LOC100806844 – Formate--tetrahydrofolate ligase, Glycine max [I1NJ85]

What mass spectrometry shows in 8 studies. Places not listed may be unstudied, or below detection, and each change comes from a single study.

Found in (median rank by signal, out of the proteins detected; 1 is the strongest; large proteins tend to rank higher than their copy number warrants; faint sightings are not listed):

alternative protein food; no. 170 of 4300 (1 study)
seed; no. 160 of 3500 (1 study)
miso (microbial community with Glycine max); no. 100 of 1200 (1 study)
root; no. 310 of 5500 (1 study)
tempeh (microbial community with Glycine max); no. 250 of 1100 (1 study)
leaf; no. 510 of 1900 (3 studies, 460 to 700)
radicle; no. 980 of 3100 (1 study)